## ZC3H12D (Probable ribonuclease ZC3H12D) in Homo sapiens [A2A288]

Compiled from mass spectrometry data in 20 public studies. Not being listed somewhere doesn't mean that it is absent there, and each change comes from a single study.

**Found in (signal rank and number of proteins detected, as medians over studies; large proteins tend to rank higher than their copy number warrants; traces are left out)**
* SCC61 cells  #630 of 3300 (1 study)
* SQ20B cells  #820 of 3200 (1 study)
* JSQ-3 cells  #900 of 3300 (1 study)
* memory T cells  #2100 of 5500 (1 study)
* naive T cells  #2400 of 5400 (1 study)
* OCI-Ly1 cells  #3700 of 7900 (1 study)
* Ramos cells  #3600 of 6700 (2 studies, 3500 to 3600)
* T2 cells  #3000 of 4700 (1 study)
* RC-K8 cells  #3900 of 7800 (1 study)
* CD4+CCR6+ T cells  #3200 of 5000 (1 study)
* Burkitt lymphoma tumor  #3300 of 4900 (1 study)
* monocyte-derived macrophages  #3900 of 5800 (1 study)
* NALM-6 cells  #4900 of 8100 (1 study)

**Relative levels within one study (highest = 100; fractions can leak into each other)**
* haematopoietic and lymphoid cancer cell lines 100, biliary tract cancer cell lines 19, bone cancer cell lines 18, liver cancer cell lines 16, down to autonomic ganglia cancer cell lines 11
* COG-LL-355h cells 100, 380 cells 91, TMD5 cells 77, COG-LL-394h cells 76, down to P12-ICHIKAWA cells 16

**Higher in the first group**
* 1000 nM PTN vs untreated [human iPSC-derived microglia-like cells]: 1.7x (n=4)
* 40 nM bis-HTE-dd-cGAMP for 18 h vs untreated [human THP-1 monocytic cells]: 1.9x (n=4)
* PMA-differentiated M0 macrophages vs undifferentiated THP-1 monocytes [PMA-differentiated human THP-1 macrophages vs human THP-1 cells]: 1.7x (n=3)

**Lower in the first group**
* M1 polarization (LPS + IFN-gamma) vs M2 polarization (IL-4 + IL-13) [in vitro polarized macrophages derived from blood monocytes of healthy donors]: quantified only in M2 macrophages (n=3)
* EZH2 inhibitor vs DMSO [human OCI-Ly18 diffuse large B cell lymphoma cells]: 2x (n=4)

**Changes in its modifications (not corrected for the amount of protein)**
* S345 phosphorylation (A2A288): 30 min anti-IgM stimulation vs unstimulated, both with DMSO solvent [human BL-2 Burkitt lymphoma cells]: 1.9x higher (n=2)
* S390 phosphorylation (A2A288): additional 10% serum (10 min) vs untreated [human SU-DHL-4 cells]: 53x lower (n=4)